# Canis lupus Adipsin (ARHGAP45)

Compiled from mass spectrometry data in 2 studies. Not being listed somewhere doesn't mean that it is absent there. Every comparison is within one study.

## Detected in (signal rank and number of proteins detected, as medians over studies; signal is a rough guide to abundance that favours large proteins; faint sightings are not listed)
  cerebrospinal fluid  no. 61 of 1000 (1 study)
  mammary tumor  no. 570 of 2000 (1 study)

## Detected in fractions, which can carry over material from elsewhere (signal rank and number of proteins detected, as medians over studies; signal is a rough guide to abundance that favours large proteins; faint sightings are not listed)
  cerebrospinal fluid, depleted of abundant proteins  no. 140 of 1100 (1 study)
  cerebrospinal fluid, extracellular vesicles  no. 210 of 1300 (1 study)
  cerebrospinal fluid, SEC fraction 5  no. 290 of 1200 (1 study)
  cerebrospinal fluid, SEC fraction 4  no. 300 of 1100 (1 study)

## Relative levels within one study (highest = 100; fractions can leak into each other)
  fractions of cerebrospinal fluid: whole 100, depleted of abundant proteins 33, extracellular vesicles 13, SEC fraction 5 5, down to SEC fraction 4 5

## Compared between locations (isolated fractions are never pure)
  SEC fraction 3 (EV-enriched) vs intact CSF, in pooled cerebrospinal fluid from dogs: 5.8-fold lower (n=3)